Bola3 BolA-like protein 3 in Mus musculus

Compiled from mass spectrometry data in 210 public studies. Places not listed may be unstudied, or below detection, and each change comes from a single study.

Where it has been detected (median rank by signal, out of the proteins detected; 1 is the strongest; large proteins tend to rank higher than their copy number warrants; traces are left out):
• Y1 cells [no. 700 of 3400 (1 study)]
• right ventricle [no. 860 of 4800 (4 studies, 700 to 2500)]
• left ventricle [no. 930 of 4800 (5 studies, 630 to 1800)]
• heart left ventricle [no. 1100 of 4200 (3 studies, 610 to 3200)]
• left atrium [no. 1300 of 5500 (1 study)]
• sperm [no. 1200 of 4200 (3 studies, 890 to 2600)]
• heart [no. 1200 of 3600 (29 studies, middle half 800 to 1600)]
• soleus muscle [no. 1300 of 4200 (5 studies, 810 to 1600)]
• pancreatic cancer cells [no. 1700 of 7100 (1 study)]
• adipose tissue [no. 1700 of 6500 (1 study)]
• right atrium [no. 1600 of 5500 (1 study)]
• cardiomyocytes [no. 1700 of 5800 (2 studies, 1500 to 1800)]
• hepatocytes [no. 1700 of 5300 (4 studies, 1100 to 3300)]
• heart infarct border zone [no. 1200 of 2900 (1 study)]
• brown adipose tissue [no. 1900 of 5300 (6 studies, 740 to 2200)]
• brain endothelial cells [no. 1800 of 4900 (4 studies, 1300 to 4000)]
• rectus femoris muscle [no. 1400 of 2700 (1 study)]
• retina [no. 1900 of 4400 (3 studies, 890 to 3800)]
• gastrocnemius muscle [no. 1900 of 4100 (3 studies, 1900 to 2400)]
• hematopoietic progenitor cells [no. 2500 of 6600 (1 study)]
• epididymal white adipose tissue [no. 2200 of 4800 (3 studies, 1500 to 2400)]
• astrocytes [no. 2700 of 6800 (2 studies, 1500 to 3800)]
• liver [no. 2400 of 5500 (47 studies, middle half 2000 to 3400)]
• round spermatids [no. 2600 of 6100 (2 studies, 1700 to 3500)]
• hepatoma cells [no. 3300 of 8600 (1 study)]
• pancreas [no. 3200 of 7900 (1 study)]
• reticulocytes [no. 1800 of 2700 (1 study)]
• osteoclasts [no. 2100 of 3500 (1 study)]
• cerebral cortex [no. 2900 of 6500 (2 studies, 2800 to 3000)]
• kidney tubules [no. 2800 of 6100 (2 studies)]
• diaphragm [no. 2900 of 6100 (1 study)]
• kidney [no. 2700 of 5200 (14 studies, middle half 2000 to 3200)]
• cerebellum [no. 3100 of 6800 (2 studies, 1300 to 4900)]
• skeletal muscle [no. 2300 of 3800 (5 studies, 2200 to 2600)]
• spleen [no. 3500 of 8100 (4 studies, 2900 to 5800)]
• full-grown oocytes [no. 2300 of 3400 (1 study)]
• NIH-3T3 cells [no. 2600 of 4300 (1 study)]
• colon epithelial cells [no. 3100 of 5800 (2 studies, 1800 to 4400)]
• testis [no. 3800 of 8500 (4 studies, 2700 to 6000)]
• muscle [no. 2400 of 3500 (1 study)]
• colon [no. 3800 of 8200 (2 studies, 3000 to 4500)]
• intestine [no. 3700 of 7800 (2 studies, 3100 to 4300)]
• embryonic fibroblasts [no. 3400 of 6700 (8 studies, middle half 2600 to 4400)]
• calvarial osteoblasts [no. 2900 of 4800 (1 study)]
• spinal cord stem cell cultures [no. 3700 of 7700 (1 study)]
• Hepa 1-6 cells [no. 3700 of 7800 (1 study)]
• mini-oocytes [no. 3400 of 6000 (1 study)]
• T cells [no. 3800 of 7400 (1 study)]
• BV-2 cells [no. 3700 of 7100 (2 studies, 3400 to 4000)]
• cortex [no. 3600 of 6700 (1 study)]
• large intestine [no. 3900 of 7300 (1 study)]
• intestinal epithelial cells [no. 3900 of 7300 (1 study)]
• gonadal adipose tissue [no. 3700 of 6400 (1 study)]
• RAW264.7 cells [no. 3300 of 4900 (1 study)]
• B16 cells [no. 3500 of 5600 (1 study)]
• neural retina [no. 3500 of 5300 (1 study)]
• CD4+ T cells [no. 4000 of 7100 (3 studies, 2800 to 5100)]
• blood progenitor cells [no. 4300 of 8300 (1 study)]
• visceral adipose tissue [no. 4500 of 8700 (1 study)]
• Ba/F3 cells [no. 3600 of 5700 (1 study)]
• bone marrow-derived macrophages [no. 3800 of 6100 (1 study)]
• striatum [no. 4300 of 7800 (3 studies, 1800 to 5600)]
• gonadal white adipocytes [no. 4300 of 7600 (1 study)]
• lung [no. 4200 of 7100 (6 studies, 1400 to 5800)]
• fibroblasts [no. 4500 of 7900 (1 study)]
• MH22a cells [no. 4100 of 6300 (1 study)]
• pancreatic islets [no. 4400 of 7200 (2 studies, 4000 to 4700)]
• ML-1 cells [no. 4400 of 7000 (1 study)]
• brain [no. 4400 of 7200 (10 studies, middle half 3500 to 5000)]
• lung fibroblasts [no. 4400 of 7100 (1 study)]
• N9 microglia [no. 4300 of 6300 (1 study)]
• NSC-34 cells [no. 4400 of 6300 (1 study)]
• CD8+ T cells [no. 4700 of 7100 (5 studies, 1200 to 4900)]
• subcutaneous adipose tissue [no. 5200 of 8700 (1 study)]
• somites [no. 4900 of 7500 (1 study)]
• lymph node T cells [no. 4700 of 7000 (1 study)]
• posterior presomitic mesoderm [no. 4900 of 7400 (1 study)]
• anterior presomitic mesoderm [no. 5000 of 7500 (1 study)]
• stomach [no. 5100 of 7700 (3 studies, 3700 to 5200)]
• thalamus [no. 5900 of 8800 (1 study)]

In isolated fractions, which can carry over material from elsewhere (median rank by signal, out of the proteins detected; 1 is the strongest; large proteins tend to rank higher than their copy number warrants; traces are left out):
• heart, mitochondria [no. 260 of 1300 (2 studies, 200 to 310)]
• brown adipose tissue, mitochondria [no. 440 of 2900 (2 studies, 110 to 770)]

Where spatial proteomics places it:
• mitochondrion [E14TG2a cells]

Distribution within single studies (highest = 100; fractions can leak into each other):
• left ventricle 100, right ventricle 66, left atrium 30, right atrium 20
• kidney 100, lung 72, spleen 14
• kidney 100, liver 89, brain 51
• heart 100, skeletal muscle 33, kidney 32, stomach 23, down to brain 14
• cerebellum 100, tectum 79, olfactory bulb 68, striatum 55, down to septum 45

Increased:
• CD19+ B cells sorted from lymph nodes of adult C57BL/6 mice; LPS and IL-4 (24 h) vs naive: 1.5x (n=3)
• B cells purified from lymph nodes of adult C57BL/6 mice; anti-CD40 (40 h) vs naive: 3.3x (n=3)
• B cells purified from lymph nodes of adult C57BL/6 mice; anti-CD40 + IL-4 (40 h) vs naive: 1.9x (n=3)
• B cells purified from lymph nodes of adult C57BL/6 mice; anti-IgM (40 h) vs naive: 4.1x (n=3)
• B cells purified from lymph nodes of adult C57BL/6 mice; anti-IgM + anti-CD40 (40 h) vs naive: 3.6x (n=3); this study has 2 more such comparisons
• biceps femoris muscle of young mice; voluntary wheel running vs sedentary, female mice at ZT4: 1.6x (n=3)
• brain of C57BL/6J mice; 4 weeks vs 1 week of age: 2.2x (n=9)
• primary CD4+ T cells from mice transduced with an empty vector; CD3/CD28 activation for 48 h vs non-stimulated, empty vector: 1.5x (n=4)
• mouse embryonic fibroblasts and early iPSC colonies during reprogramming with Yamanaka factors; CYLD-deficient vs wild-type, day 3 of reprogramming: 1.5x (n=3)
• mouse EPP2 pancreatic cancer cells with doxycycline-induced Cas9; 50 nM rapamycin (40 h) vs DMSO in Ctu1 knockout cells: 1.6x (n=5)
• kidney of C57BL/6J mice; 4 weeks vs 1 week of age: 2.7x (n=10)
• liver tissue of adult male C57BL/6N mice on a chow diet; IMT vs vehicle, both on a chow diet: 1.8x (n=3)
• liver tissue of adult male C57BL/6N mice on a high-fat diet; IMT vs vehicle, both on a high-fat diet: 2.1x (n=3)
• cytoplasmic fraction of livers from 3-month-old C57BL/6 mice; hepatocyte-specific Atg7 knockout vs control: 2.5x
• cytoplasmic fraction of livers from 3-month-old C57BL/6 mice; hepatocyte Atg7 knockout with p62 S351A vs control: 2.5x
• conditioned medium from ex vivo cultured perigonadal adipose tissue of adult male C57BL/6J mice; overfeeding-induced obesity vs ad libitum obesity: 1.6x (n=5)
• sorted male germ cells from mouse testis; zygotene vs leptotene spermatocytes: 2.2x (n=3)
• subcutaneous white adipose tissue of male C57BL/6J mice; cold (5 °C) vs thermoneutral (30 °C), 3 weeks: 3.9x (n=5)

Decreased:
• membrane fraction of bone marrow cells from INR leukemic mice co-cultured with bone marrow endothelial cells; Compound 27 Elovl1 inhibitor (7 days) vs vehicle: 1.6x (n=3)
• gastrocnemius muscle of adult male mice; muscle-specific Taz knockout vs wild type, both on high-fat diet with fish oil: 1.7x (n=4)
• mitochondria isolated from hearts of mice; intermittent time-restricted feeding vs ad libitum feeding, in wild type: 2.2x (n=4)
• heart tissue of mice; heterozygous Chchd10 mutant knock-in vs wild type: 1.3x (n=4)
• mouse MH22a hepatoma cells; tirapazamine-resistant subline (kept in 5 µM tirapazamine) vs parental line: 1.3x (n=3)
• primary hepatocytes isolated from liver of adult male C57BL/6NTac mice and 2D-cultured vs liver of adult male C57BL/6NTac mice; 24 h 2D culture of primary hepatocytes vs whole liver: 1.7x (n=8)
• right ventricle of mice; Pkp2 conditional knockout vs control: 1.4x (n=5)

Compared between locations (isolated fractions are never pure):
• Mus musculus; cerebellum vs frontal cortex: 1.8x higher (n=8)
• Mus musculus; kidney vs brain: 1.9x higher (n=2)
• heart tissue of mice; left atrium vs left ventricle: 3.3x lower (n=3)
• hepatocytes sorted by CD73 and E-cadherin from mouse liver; lobule layer 8 vs lobule layer 1: 2x higher (n=5)
• Mus musculus; liver vs brain: 1.7x higher (n=2)
• Mus musculus; lung vs kidney: 1.5x lower (n=3)
• heart tissue of mice; right atrium vs right ventricle: 3.2x lower (n=3)